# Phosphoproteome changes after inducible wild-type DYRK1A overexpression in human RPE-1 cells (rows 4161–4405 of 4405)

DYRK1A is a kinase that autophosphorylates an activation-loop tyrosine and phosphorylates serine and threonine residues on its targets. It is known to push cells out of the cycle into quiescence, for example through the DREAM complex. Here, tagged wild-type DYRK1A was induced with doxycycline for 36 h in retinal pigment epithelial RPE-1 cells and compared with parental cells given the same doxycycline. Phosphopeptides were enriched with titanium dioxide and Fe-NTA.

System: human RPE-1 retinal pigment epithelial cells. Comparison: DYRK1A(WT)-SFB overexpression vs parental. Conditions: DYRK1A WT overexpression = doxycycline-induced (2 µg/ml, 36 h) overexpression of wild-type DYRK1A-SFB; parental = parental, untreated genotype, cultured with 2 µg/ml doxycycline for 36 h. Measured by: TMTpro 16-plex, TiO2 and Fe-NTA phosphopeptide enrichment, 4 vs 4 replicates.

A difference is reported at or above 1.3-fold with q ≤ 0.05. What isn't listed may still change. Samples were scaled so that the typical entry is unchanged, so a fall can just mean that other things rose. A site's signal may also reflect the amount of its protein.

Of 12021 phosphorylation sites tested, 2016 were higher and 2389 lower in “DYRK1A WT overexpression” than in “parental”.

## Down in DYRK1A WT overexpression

| symbol | residue | protein id | protein name | factor | consistent replicates | q |
| --- | --- | --- | --- | --- | --- | --- |
| MYO9B | S1331 | Q13459 | Unconventional myosin-IXb | 1.4x | 4/4 | 0.003 |
| GIGYF2 | S201 | Q6Y7W6 | GRB10-interacting GYF protein 2 | 1.4x | 4/4 | 0.001 |
| MATR3 | S211 | P43243 | Matrin-3 | 1.4x | 4/4 | 0.002 |
| PRPF40B | S764 | Q6NWY9 | Pre-mRNA-processing factor 40 homolog B | 1.4x | 4/4 | 0.01 |
| C5orf24 | S180 | Q7Z6I8 | UPF0461 protein C5orf24 | 1.4x | 4/4 | 0.004 |
| DENND5A | S193 | Q6IQ26 | DENN domain-containing protein 5A | 1.4x | 4/4 | 0.02 |
| ANKRD17 | S1567 | O75179 | Ankyrin repeat domain-containing protein 17 | 1.4x | 4/4 | 0.03 |
| RPS14 | S139 | P62263 | Small ribosomal subunit protein uS11 | 1.4x | 4/4 | 0.003 |
| MAPK14 | T180 | Q16539 | Mitogen-activated protein kinase 14 | 1.4x | 4/4 | 0.01 |
| TMPO | S156 | P42167 | Lamina-associated polypeptide 2, isoforms beta/gamma | 1.4x | 4/4 | 0.01 |
| SALL2 | S806 | Q9Y467 | Sal-like protein 2 | 1.4x | 4/4 | 0.02 |
| RFX7 | S661 | Q2KHR2 | DNA-binding protein RFX7 | 1.4x | 4/4 | 0.009 |
| PARN | S623 | O95453 | Poly(A)-specific ribonuclease PARN | 1.4x | 4/4 | 0.007 |
| SCML2 | S511 | Q9UQR0 | Sex comb on midleg-like protein 2 | 1.4x | 4/4 | 0.001 |
| JUND | S90 | P17535 | Transcription factor JunD | 1.4x | 4/4 | 0.02 |
| TNRC6C | S924 | Q9HCJ0 | Trinucleotide repeat-containing gene 6C protein | 1.4x | 4/4 | 0.01 |
| ANKRD11 | T278 | Q6UB99 | Ankyrin repeat domain-containing protein 11 | 1.4x | 4/4 | 0.006 |
| APEH | S185 | P13798 | Acylamino-acid-releasing enzyme | 1.4x | 4/4 | 0.02 |
| CIC | S664 | Q96RK0 | Protein capicua homolog | 1.4x | 4/4 | 0.02 |
| SIRT1 | T614 | Q96EB6 | NAD-dependent protein deacetylase sirtuin-1 | 1.4x | 4/4 | 0.05 |
| CDC5L | T385 | Q99459 | Cell division cycle 5-like protein | 1.4x | 4/4 | 0.04 |
| KLF2 | T244 | Q9Y5W3 | Krueppel-like factor 2 | 1.4x | 4/4 | 0.04 |
| ZNF462 | S1090 | Q96JM2 | Zinc finger protein 462 | 1.4x | 4/4 | 0.03 |
| AHNAK2 | S4477 | Q8IVF2 | Protein AHNAK2 | 1.4x | 4/4 | 0.02 |
| AHNAK | S5552 | Q09666 | Neuroblast differentiation-associated protein AHNAK | 1.4x | 4/4 | 0.01 |
| PLEKHG3 | S640 | A1L390 | Pleckstrin homology domain-containing family G member 3 | 1.4x | 4/4 | 0.008 |
| PPP1R18 | S209 and/or S213 | Q6NYC8 | Phostensin | 1.4x | 4/4 | 0.04 |
| MAP7D1 | S460 | Q3KQU3 | MAP7 domain-containing protein 1 | 1.4x | 4/4 | 0.008 |
| TRIM28 | S473 | Q13263 | Transcription intermediary factor 1-beta | 1.4x | 4/4 | 0.008 |
| HDLBP | S944 | Q00341 | Vigilin | 1.4x | 4/4 | 0.03 |
| ADGRG6 | T1147 | Q86SQ4 | Adhesion G-protein coupled receptor G6 | 1.4x | 4/4 | 0.01 |
| FHIP1B | S859 | Q8N612 | FHF complex subunit HOOK-interacting protein 1B | 1.4x | 4/4 | 0.001 |
| ZNF622 | S143 | Q969S3 | Cytoplasmic 60S subunit biogenesis factor ZNF622 | 1.4x | 4/4 | 0.02 |
| THOC5 | T328 | Q13769 | THO complex subunit 5 homolog | 1.4x | 4/4 | 0.03 |
| BRAP | S97 | Q7Z569 | BRCA1-associated protein | 1.4x | 4/4 | 0.03 |
| ZNF263 | S178 | O14978 | Zinc finger protein 263 | 1.4x | 4/4 | 0.006 |
| RPA2 | S238 | P15927 | Replication protein A 32 kDa subunit | 1.4x | 4/4 | 0.04 |
| FLII | S436 | Q13045 | Protein flightless-1 homolog | 1.4x | 4/4 | 0.05 |
| YRDC | S60 | Q86U90 | Threonylcarbamoyl-AMP synthase | 1.4x | 4/4 | 0.009 |
| RFX5 | S183 | P48382 | DNA-binding protein RFX5 | 1.4x | 4/4 | 0.02 |
| LYAR | S276 | Q9NX58 | Cell growth-regulating nucleolar protein | 1.4x | 4/4 | 0.02 |
| MACF1 | S4521 | Q9UPN3 | Microtubule-actin cross-linking factor 1, isoforms 1/2/3/4/5 | 1.4x | 4/4 | 0.02 |
| FRMD4A | S800 | Q9P2Q2 | FERM domain-containing protein 4A | 1.4x | 4/4 | 0.02 |
| ARHGAP32 | S1820 | A7KAX9 | Rho GTPase-activating protein 32 | 1.4x | 4/4 | 0.05 |
| RGL1 | S391 and/or S392 | Q9NZL6 | Ral guanine nucleotide dissociation stimulator-like 1 | 1.4x | 4/4 | 0.05 |
| TRIM32 | S339 | Q13049 | E3 ubiquitin-protein ligase TRIM32 | 1.4x | 4/4 | 0.006 |
| OTUD4 | S1006 | Q01804 | OTU domain-containing protein 4 | 1.4x | 4/4 | 0.03 |
| IRF2BP2 | S175 | Q7Z5L9 | Interferon regulatory factor 2-binding protein 2 | 1.4x | 4/4 | 0.001 |
| ZC3H13 | S1279 | Q5T200 | Zinc finger CCCH domain-containing protein 13 | 1.4x | 4/4 | 0.01 |
| SIPA1L1 | S1270 | O43166 | Signal-induced proliferation-associated 1-like protein 1 | 1.4x | 4/4 | 0.03 |
| SIPA1L3 | S1547 | O60292 | Signal-induced proliferation-associated 1-like protein 3 | 1.4x | 4/4 | 0.02 |
| EIF4B | S422 | P23588 | Eukaryotic translation initiation factor 4B | 1.4x | 4/4 | 0.002 |
| FKBP4 | S453 | Q02790 | Peptidyl-prolyl cis-trans isomerase FKBP4 | 1.4x | 4/4 | 0.04 |
| RTKN | S220 | Q9BST9 | Rhotekin | 1.4x | 4/4 | 0.03 |
| SRRM1 | S379 and/or S380 | Q8IYB3 | Serine/arginine repetitive matrix protein 1 | 1.4x | 4/4 | 0.02 |
| TPM4 | S6 | P67936 | Tropomyosin alpha-4 chain | 1.4x | 4/4 | 0.009 |
| DPYSL3 | S570 | Q14195 | Dihydropyrimidinase-related protein 3 | 1.4x | 4/4 | 0.01 |
| PBRM1 | S498 | Q86U86 | Protein polybromo-1 | 1.4x | 4/4 | 0.01 |
| MMACHC | S275 | Q9Y4U1 | Methylmalonic aciduria and homocystinuria type C protein | 1.4x | 4/4 | 0.004 |
| MACF1 | T258 | A0A0A6YYJ5 | Uncharacterized protein KIAA0754 | 1.4x | 4/4 | 0.03 |
| PPP1R35 | S52 | Q8TAP8 | Protein phosphatase 1 regulatory subunit 35 | 1.4x | 4/4 | 0.03 |
| PANK2 | S168 | Q9BZ23 | Pantothenate kinase 2, mitochondrial | 1.4x | 4/4 | 0.005 |
| PMS2 | S445 | P54278 | Protein PMS2CL | 1.4x | 4/4 | 0.04 |
| SCAF1 | S936 | Q9H7N4 | Splicing factor, arginine/serine-rich 19 | 1.4x | 4/4 | 0.01 |
| FOXJ3 | S221 | Q9UPW0 | Forkhead box protein J3 | 1.4x | 4/4 | 0.009 |
| SPINDOC | S121 | Q9BUA3 | Spindlin interactor and repressor of chromatin-binding protein | 1.4x | 4/4 | 0.008 |
| AGAP1 | S521 | Q9UPQ3 | Arf-GAP with GTPase, ANK repeat and PH domain-containing protein 1 | 1.4x | 4/4 | 0.004 |
| TCOF1 | S1378 | Q13428 | Treacle protein | 1.4x | 4/4 | 0.005 |
| FRYL | S2272 | O94915 | Protein furry homolog-like | 1.4x | 4/4 | 0.01 |
| RRBP1 | T275 | Q9P2E9 | Ribosome-binding protein 1 | 1.4x | 4/4 | 0.04 |
| WASHC2C | S1053 | Q9Y4E1 | WASH complex subunit 2C | 1.4x | 4/4 | 0.03 |
| KLC2 | S610 | Q9H0B6 | Kinesin light chain 2 | 1.4x | 4/4 | 0.01 |
| HNRNPL | S52 | P14866 | Heterogeneous nuclear ribonucleoprotein L | 1.4x | 4/4 | 0.03 |
| TOR1AIP1 | S317 | Q5JTV8 | Torsin-1A-interacting protein 1 | 1.4x | 4/4 | 0.04 |
| PKN2 | T121 | Q16513 | Serine/threonine-protein kinase N2 | 1.4x | 4/4 | 0.05 |
| CTPS1 | S575 | P17812 | CTP synthase | 1.4x | 4/4 | 0.004 |
| ZNF185 | S519 | O15231 | Zinc finger protein 185 | 1.4x | 4/4 | 0.02 |
| DFFA | S315 | O00273 | DNA fragmentation factor subunit alpha | 1.4x | 4/4 | 0.003 |
| KIF15 | S1141 | Q9NS87 | Kinesin-like protein KIF15 | 1.4x | 4/4 | 0.008 |
| AHNAK | S5542 | Q09666 | Neuroblast differentiation-associated protein AHNAK | 1.4x | 4/4 | 0.05 |
| KMT2A | S1837 | Q03164 | Histone-lysine N-methyltransferase 2A | 1.4x | 4/4 | 0.01 |
| MAD1L1 | S428 | Q9Y6D9 | Mitotic spindle assembly checkpoint protein MAD1 | 1.4x | 4/4 | 0.008 |
| HNRNPA1 | S363 | P09651 | Heterogeneous nuclear ribonucleoprotein A1 | 1.4x | 4/4 | 0.02 |
| SYNM | S1049 | O15061 | Synemin | 1.4x | 4/4 | 0.01 |
| ANP32B | T244 | Q92688 | Acidic leucine-rich nuclear phosphoprotein 32 family member B | 1.4x | 4/4 | 0.04 |
| GGCX | S7 | P38435 | Vitamin K-dependent gamma-carboxylase | 1.4x | 4/4 | 0.04 |
| SASH1 | S407 | O94885 | SAM and SH3 domain-containing protein 1 | 1.4x | 4/4 | 0.02 |
| ZNF687 | T377 | Q8N1G0 | Zinc finger protein 687 | 1.4x | 4/4 | 0.02 |
| ERF | T526 | P50548 | ETS domain-containing transcription factor ERF | 1.4x | 4/4 | 0.002 |
| STAM | S156 | Q92783 | Signal transducing adapter molecule 1 | 1.4x | 4/4 | 0.03 |
| HNRNPA1 | S365 | P09651 | Heterogeneous nuclear ribonucleoprotein A1 | 1.4x | 4/4 | 0.007 |
| ZNF516 | S116 | Q92618 | Zinc finger protein 516 | 1.4x | 4/4 | 0.03 |
| ELF1 | S334 | P32519 | ETS-related transcription factor Elf-1 | 1.4x | 4/4 | 0.03 |
| BCLAF1 | S414 | Q9NYF8 | Bcl-2-associated transcription factor 1 | 1.4x | 4/4 | 0.005 |
| WDR44 | S96 | Q5JSH3 | WD repeat-containing protein 44 | 1.4x | 4/4 | 0.009 |
| CDK16 | S95 | Q00536 | Cyclin-dependent kinase 16 | 1.4x | 4/4 | 0.02 |
| PDCD4 | S457 | Q53EL6 | Programmed cell death protein 4 | 1.4x | 4/4 | 0.02 |
| ZBED4 | S623 | O75132 | Zinc finger BED domain-containing protein 4 | 1.4x | 4/4 | 0.009 |
| NOSIP | S138 | Q9Y314 | Nitric oxide synthase-interacting protein | 1.4x | 4/4 | 0.04 |
| HSPA12A | S23 | O43301 | Heat shock 70 kDa protein 12A | 1.4x | 4/4 | 0.03 |
| CSNK1A1 | S313 | P48729 | Casein kinase I isoform alpha | 1.4x | 4/4 | 0.03 |
| MAP4K2 | S328 | Q12851 | Mitogen-activated protein kinase kinase kinase kinase 2 | 1.4x | 4/4 | 0.008 |
| TFE3 | S556 | P19532 | Transcription factor E3 | 1.4x | 4/4 | 0.01 |
| L3MBTL3 | S608 | Q96JM7 | Lethal(3)malignant brain tumor-like protein 3 | 1.4x | 4/4 | 0.002 |
| PCM1 | S65 | Q15154 | Pericentriolar material 1 protein | 1.4x | 4/4 | 0.04 |
| DDX3X | S102 | O00571 | ATP-dependent RNA helicase DDX3X | 1.4x | 4/4 | 0.004 |
| TMX1 | S270 | Q9H3N1 | Thioredoxin-related transmembrane protein 1 | 1.4x | 4/4 | 0.03 |
| HMCES | S160 | Q96FZ2 | Embryonic stem cell-specific 5-hydroxymethylcytosine-binding protein | 1.4x | 4/4 | 0.01 |
| EFCAB7 | S21 | A8K855 | EF-hand calcium-binding domain-containing protein 7 | 1.4x | 4/4 | 0.02 |
| LBR | S97 | Q14739 | Delta(14)-sterol reductase LBR | 1.4x | 4/4 | 0.01 |
| SMG9 | S32 | Q9H0W8 | Nonsense-mediated mRNA decay factor SMG9 | 1.4x | 4/4 | 0.005 |
| NEK9 | S869 | Q8TD19 | Serine/threonine-protein kinase Nek9 | 1.4x | 4/4 | 0.03 |
| MAST4 | T1390 | O15021 | Microtubule-associated serine/threonine-protein kinase 4 | 1.4x | 4/4 | 0.02 |
| HOOK3 | S238 | Q86VS8 | Protein Hook homolog 3 | 1.4x | 4/4 | 0.02 |
| FRMD4A | S690 | Q9P2Q2 | FERM domain-containing protein 4A | 1.4x | 4/4 | 0.02 |
| MARCHF7 | S300 | Q9H992 | E3 ubiquitin-protein ligase MARCHF7 | 1.4x | 4/4 | 0.04 |
| NUCKS1 | S58 | Q9H1E3 | Nuclear ubiquitous casein and cyclin-dependent kinase substrate 1 | 1.4x | 4/4 | 0.004 |
| UHRF2 | S667 | Q96PU4 | E3 ubiquitin-protein ligase UHRF2 | 1.4x | 4/4 | 0.04 |
| THRAP3 | S379 | Q9Y2W1 | Thyroid hormone receptor-associated protein 3 | 1.4x | 4/4 | 0.02 |
| GATA2 | S192 | P23769 | Endothelial transcription factor GATA-2 | 1.4x | 4/4 | 0.04 |
| MSL3 | S367 | Q8N5Y2 | Male-specific lethal 3 homolog | 1.4x | 4/4 | 0.03 |
| ZNF687 | S1057 | Q8N1G0 | Zinc finger protein 687 | 1.4x | 4/4 | 0.02 |
| DMTN | S333 | Q08495 | Dematin | 1.4x | 4/4 | 0.01 |
| LMNA | S407 | P02545 | Prelamin-A/C | 1.4x | 4/4 | 0.02 |
| ENSA | S108 | O43768 | Alpha-endosulfine | 1.4x | 4/4 | 0.03 |
| NAV3 | S275 | Q8IVL0 | Neuron navigator 3 | 1.4x | 4/4 | 0.009 |
| SMARCA1 | S119 | P28370 | Probable global transcription activator SNF2L1 | 1.4x | 4/4 | 0.03 |
| MAP4 | T1150 | P27816 | Microtubule-associated protein | 1.4x | 4/4 | 0.03 |
| LUC7L | S336 | Q9NQ29 | Putative RNA-binding protein Luc7-like 1 | 1.4x | 4/4 | 0.02 |
| CCDC9 | T385 | Q9Y3X0 | Coiled-coil domain-containing protein 9 | 1.4x | 4/4 | 0.003 |
| TNS3 | S850 | Q68CZ2 | Tensin-3 | 1.4x | 4/4 | 0.01 |
| PLEKHG2 | S482 | Q9H7P9 | Pleckstrin homology domain-containing family G member 2 | 1.4x | 4/4 | 0.04 |
| KIAA1549L | T1275 | Q6ZVL6 | UPF0606 protein KIAA1549L | 1.4x | 4/4 | 0.03 |
| AHNAK | S5555 | Q09666 | Neuroblast differentiation-associated protein AHNAK | 1.4x | 4/4 | 0.05 |
| RIN1 | S349 | Q13671 | Ras and Rab interactor 1 | 1.4x | 4/4 | 0.007 |
| TAF15 | S289 | Q92804 | TATA-binding protein-associated factor 2N | 1.4x | 4/4 | 0.03 |
| FLI1 | S39 | Q01543 | Friend leukemia integration 1 transcription factor | 1.3x | 4/4 | 0.002 |
| KIFC3 | S817 | Q9BVG8 | Kinesin-like protein | 1.3x | 4/4 | 0.02 |
| RPS27 | S11 | P42677 | Small ribosomal subunit protein eS27 | 1.3x | 4/4 | 0.005 |
| CRYBG3 | S457 | Q68DQ2 | Very large A-kinase anchor protein | 1.3x | 4/4 | 0.008 |
| OSBPL11 | S181 | Q9BXB4 | Oxysterol-binding protein-related protein 11 | 1.3x | 4/4 | 0.05 |
| MDC1 | S168 | Q14676 | Mediator of DNA damage checkpoint protein 1 | 1.3x | 4/4 | 0.02 |
| C9orf173 | T75 and/or Y76 and/or T79 | A0A087WTN1 | Sperm-tail PG-rich repeat containing 3 | 1.3x | 4/4 | 0.01 |
| PNISR | S726 | Q8TF01 | Arginine/serine-rich protein PNISR | 1.3x | 4/4 | 0.02 |
| TRIM22 | S87 | Q8IYM9 | E3 ubiquitin-protein ligase TRIM22 | 1.3x | 4/4 | 0.01 |
| PDE7A | S84 | Q13946 | High affinity cAMP-specific 3',5'-cyclic phosphodiesterase 7A | 1.3x | 4/4 | 0.04 |
| PAICS | S107 | P22234 | Bifunctional phosphoribosylaminoimidazole carboxylase/phosphoribosylaminoimidazole succinocarboxamide synthetase | 1.3x | 4/4 | 0.02 |
| MAP2 | T1605 | P11137 | Microtubule-associated protein 2 | 1.3x | 4/4 | 0.04 |
| YAP1 | S388 | P46937 | Transcriptional coactivator YAP1 | 1.3x | 4/4 | 0.05 |
| SPINDOC | S310 | Q9BUA3 | Spindlin interactor and repressor of chromatin-binding protein | 1.3x | 4/4 | 0.006 |
| MAST4 | S1391 | O15021 | Microtubule-associated serine/threonine-protein kinase 4 | 1.3x | 4/4 | 0.03 |
| KIAA1143 | S146 | Q96AT1 | Uncharacterized protein KIAA1143 | 1.3x | 4/4 | 0.02 |
| RPS26 | S54 | P62854 | Small ribosomal subunit protein eS26 | 1.3x | 4/4 | 0.04 |
| AGO2 | S387 | Q9UKV8 | Protein argonaute-2 | 1.3x | 4/4 | 0.02 |
| ZFYVE28 | S334 | Q9HCC9 | Lateral signaling target protein 2 homolog | 1.3x | 4/4 | 0.05 |
| BRWD1 | S1475 | Q9NSI6 | Bromodomain and WD repeat-containing protein 1 | 1.3x | 4/4 | 0.04 |
| NOP56 | S314 | O00567 | Nucleolar protein 56 | 1.3x | 4/4 | 0.02 |
| HIVEP2 | S619 | P31629 | Transcription factor HIVEP2 | 1.3x | 4/4 | 0.04 |
| SGIP1 | S169 | Q9BQI5 | SH3-containing GRB2-like protein 3-interacting protein 1 | 1.3x | 4/4 | 0.04 |
| MICAL3 | S1221 | Q7RTP6 | [F-actin]-monooxygenase MICAL3 | 1.3x | 4/4 | 0.02 |
| CLIP1 | T182 | P30622 | CAP-Gly domain-containing linker protein 1 | 1.3x | 4/4 | 0.04 |
| TRIM32 | S335 | Q13049 | E3 ubiquitin-protein ligase TRIM32 | 1.3x | 4/4 | 0.007 |
| SUN1 | S138 | O94901 | SUN domain-containing protein 1 | 1.3x | 4/4 | 0.03 |
| NELFE | S251 | P18615 | Negative elongation factor E | 1.3x | 4/4 | 0.03 |
| CLASP1 | S646 | Q7Z460 | CLIP-associating protein 1 | 1.3x | 4/4 | 0.05 |
| LMNB2 | S5 | Q03252 | Lamin-B2 | 1.3x | 4/4 | 0.03 |
| WASHC2C | S284 | Q9Y4E1 | WASH complex subunit 2C | 1.3x | 4/4 | 0.02 |
| MARCKS | S170 | P29966 | Myristoylated alanine-rich C-kinase substrate | 1.3x | 4/4 | 0.02 |
| TCEAL3 | S125 | Q969E4 | Transcription elongation factor A protein-like 3 | 1.3x | 4/4 | 0.02 |
| CREB1 | S128 | P16220 | Cyclic AMP-responsive element-binding protein 1 | 1.3x | 4/4 | 0.006 |
| KMT2B | T2068 | Q9UMN6 | Histone-lysine N-methyltransferase 2B | 1.3x | 4/4 | 0.04 |
| TTC14 | S629 | Q96N46 | Tetratricopeptide repeat protein 14 | 1.3x | 4/4 | 0.02 |
| AGFG1 | S181 | P52594 | Arf-GAP domain and FG repeat-containing protein 1 | 1.3x | 4/4 | 0.03 |
| KLC2 | S582 | Q9H0B6 | Kinesin light chain 2 | 1.3x | 4/4 | 0.009 |
| MARK3 | S492 | A0A0A0MSZ1 | MAP/microtubule affinity-regulating kinase 3 | 1.3x | 4/4 | 0.05 |
| NHERF1 | S280 | O14745 | Na(+)/H(+) exchange regulatory cofactor NHE-RF1 | 1.3x | 4/4 | 0.02 |
| TCEAL3 | S121 | Q969E4 | Transcription elongation factor A protein-like 3 | 1.3x | 4/4 | 0.01 |
| GCFC2 | S180 | P16383 | Intron Large complex component GCFC2 | 1.3x | 4/4 | 0.03 |
| MAP2 | S285 | P11137 | Microtubule-associated protein 2 | 1.3x | 4/4 | 0.01 |
| PLEKHA2 | T188 | Q9HB19 | Pleckstrin homology domain-containing family A member 2 | 1.3x | 4/4 | 0.02 |
| PTBP1 | S141 | P26599 | Polypyrimidine tract-binding protein 1 | 1.3x | 4/4 | 0.01 |
| WIPI2 | S413 | Q9Y4P8 | WD repeat domain phosphoinositide-interacting protein 2 | 1.3x | 4/4 | 0.03 |
| SEC16A | S1964 | O15027 | Protein transport protein Sec16A | 1.3x | 4/4 | 0.02 |
| DARS2 | S242 | Q6PI48 | Aspartate--tRNA ligase, mitochondrial | 1.3x | 4/4 | 0.02 |
| PNKP | T118 | Q96T60 | Bifunctional polynucleotide phosphatase/kinase | 1.3x | 4/4 | 0.03 |
| MBD3 | S60 | O95983 | Methyl-CpG-binding domain protein 3 | 1.3x | 4/4 | 0.02 |
| SDE2 | S278 | Q6IQ49 | Splicing regulator SDE2 | 1.3x | 4/4 | 0.03 |
| BUD13 | S163 | Q9BRD0 | BUD13 homolog | 1.3x | 4/4 | 0.02 |
| OSBPL3 | S410 | Q9H4L5 | Oxysterol-binding protein-related protein 3 | 1.3x | 4/4 | 0.01 |
| UBASH3B | S377 | Q8TF42 | Ubiquitin-associated and SH3 domain-containing protein B | 1.3x | 4/4 | 0.03 |
| MYBBP1A | S1159 | Q9BQG0 | Myb-binding protein 1A | 1.3x | 4/4 | 0.005 |
| AHNAK | S3409 | Q09666 | Neuroblast differentiation-associated protein AHNAK | 1.3x | 4/4 | 0.01 |
| GLTSCR1 | T873 | A0A087WWH3 | Glioma tumor suppressor candidate region gene 1 protein | 1.3x | 4/4 | 0.04 |
| MAP2 | S1782 | P11137 | Microtubule-associated protein 2 | 1.3x | 4/4 | 0.006 |
| ARHGAP32 | S892 | A7KAX9 | Rho GTPase-activating protein 32 | 1.3x | 4/4 | 0.04 |
| DDB2 | S26 | Q92466 | DNA damage-binding protein 2 | 1.3x | 4/4 | 0.006 |
| SPINDOC | S251 | Q9BUA3 | Spindlin interactor and repressor of chromatin-binding protein | 1.3x | 4/4 | 0.02 |
| SPINDOC | S308 | Q9BUA3 | Spindlin interactor and repressor of chromatin-binding protein | 1.3x | 4/4 | 0.01 |
| BUD13 | S197 and/or S201 | Q9BRD0 | BUD13 homolog | 1.3x | 4/4 | 0.03 |
| FOXS1 | S138 | O43638 | Forkhead box protein S1 | 1.3x | 4/4 | 0.02 |
| ABLIM3 | S585 | O94929 | Actin-binding LIM protein 3 | 1.3x | 4/4 | 0.02 |
| REEP4 | S152 | Q9H6H4 | Receptor expression-enhancing protein 4 | 1.3x | 4/4 | 0.02 |
| PSIP1 | S273 and/or S275 | O75475 | PC4 and SFRS1-interacting protein | 1.3x | 4/4 | 0.02 |
| AHNAK2 | S1418 | Q8IVF2 | Protein AHNAK2 | 1.3x | 4/4 | 0.002 |
| ARHGAP22 | S587 | Q7Z5H3 | Rho GTPase-activating protein 22 | 1.3x | 4/4 | 0.05 |
| LMNB2 | S424 | Q03252 | Lamin-B2 | 1.3x | 4/4 | 0.05 |
| MAP3K3 | S340 | Q99759 | Mitogen-activated protein kinase kinase kinase 3 | 1.3x | 4/4 | 0.03 |
| MINK1 | S701 | Q8N4C8 | Misshapen-like kinase 1 | 1.3x | 4/4 | 0.04 |
| PHRF1 | S867 | Q9P1Y6 | PHD and RING finger domain-containing protein 1 | 1.3x | 4/4 | 0.009 |
| ZNF638 | S636 | Q14966 | Zinc finger protein 638 | 1.3x | 4/4 | 0.04 |
| SPAG9 | S1238 | O60271 | C-Jun-amino-terminal kinase-interacting protein 4 | 1.3x | 4/4 | 0.04 |
| NUP93 | S767 | Q8N1F7 | Nuclear pore complex protein Nup93 | 1.3x | 4/4 | 0.01 |
| NCOA2 | S736 | Q15596 | Nuclear receptor coactivator 2 | 1.3x | 4/4 | 0.04 |
| PPP2R3A | S562 | Q06190 | Serine/threonine-protein phosphatase 2A regulatory subunit B'' subunit alpha | 1.3x | 4/4 | 0.02 |
| IRS1 | S629 | P35568 | Insulin receptor substrate 1 | 1.3x | 4/4 | 0.04 |
| CDC23 | T596 | Q9UJX2 | Cell division cycle protein 23 homolog | 1.3x | 4/4 | 0.04 |
| RGL3 | S573 | Q3MIN7 | Ral guanine nucleotide dissociation stimulator-like 3 | 1.3x | 4/4 | 0.008 |
| PAWR | S231 | Q96IZ0 | PRKC apoptosis WT1 regulator protein | 1.3x | 4/4 | 0.04 |
| SH3PXD2A | S474 | H0Y507 | SH3 and PX domain-containing protein 2A | 1.3x | 4/4 | 0.03 |
| POC5 | S105 | Q8NA72 | Centrosomal protein POC5 | 1.3x | 4/4 | 0.01 |
| RSRC2 | S32 | Q7L4I2 | Arginine/serine-rich coiled-coil protein 2 | 1.3x | 4/4 | 0.009 |
| CFAP97 | S218 | Q9P2B7 | Cilia- and flagella-associated protein 97 | 1.3x | 4/4 | 0.02 |
| KDM5A | S1331 | P29375 | Lysine-specific demethylase 5A | 1.3x | 4/4 | 0.009 |
| MRE11 | S688 | P49959 | Double-strand break repair protein MRE11 | 1.3x | 4/4 | 0.008 |
| PPP1R13L | S134 | Q8WUF5 | RelA-associated inhibitor | 1.3x | 4/4 | 0.02 |
| UCKL1 | S16 | Q9NWZ5 | Uridine-cytidine kinase-like 1 | 1.3x | 4/4 | 0.03 |
| RGS12 | S107 | O14924 | Regulator of G-protein signaling 12 | 1.3x | 4/4 | 0.02 |
| SMARCC2 | S283 | Q8TAQ2 | SWI/SNF complex subunit SMARCC2 | 1.3x | 4/4 | 0.006 |
| ANKRD26 | S631 | Q9UPS8 | Ankyrin repeat domain-containing protein 26 | 1.3x | 4/4 | 0.006 |
| MAP2K6 | S207 | P52564 | Dual specificity mitogen-activated protein kinase kinase 6 | 1.3x | 4/4 | 0.009 |
| SPAG1 | S418 | Q07617 | Sperm-associated antigen 1 | 1.3x | 4/4 | 0.02 |
| ALG5 | S62 | Q9Y673 | Dolichyl-phosphate beta-glucosyltransferase | 1.3x | 4/4 | 0.04 |
| GIGYF2 | S30 | Q6Y7W6 | GRB10-interacting GYF protein 2 | 1.3x | 4/4 | 0.03 |
| GTF3C2 | S220 | Q8WUA4 | General transcription factor 3C polypeptide 2 | 1.3x | 4/4 | 0.02 |
| SIPA1L1 | S161 | O43166 | Signal-induced proliferation-associated 1-like protein 1 | 1.3x | 4/4 | 0.02 |
| PRR12 | S917 | Q9ULL5 | Proline-rich protein 12 | 1.3x | 4/4 | 0.02 |
| RFC1 | S69 | P35251 | Replication factor C subunit 1 | 1.3x | 4/4 | 0.04 |
| SVIL | S50 | O95425 | Supervillin | 1.3x | 4/4 | 0.03 |
| SNAPIN | S133 | O95295 | SNARE-associated protein Snapin | 1.3x | 4/4 | 0.02 |
| MRTFB | S66 | Q9ULH7 | Myocardin-related transcription factor B | 1.3x | 4/4 | 0.005 |
| SASH1 | S387 | O94885 | SAM and SH3 domain-containing protein 1 | 1.3x | 4/4 | 0.02 |
| NSFL1C | S74 | Q9UNZ2 | NSFL1 cofactor p47 | 1.3x | 4/4 | 0.02 |
| OBSL1 | S10 | O75147 | Obscurin-like protein 1 | 1.3x | 4/4 | 0.02 |
| YAP1 | S403 | P46937 | Transcriptional coactivator YAP1 | 1.3x | 4/4 | 0.03 |
| LUZP1 | S570 | Q86V48 | Leucine zipper protein 1 | 1.3x | 4/4 | 0.02 |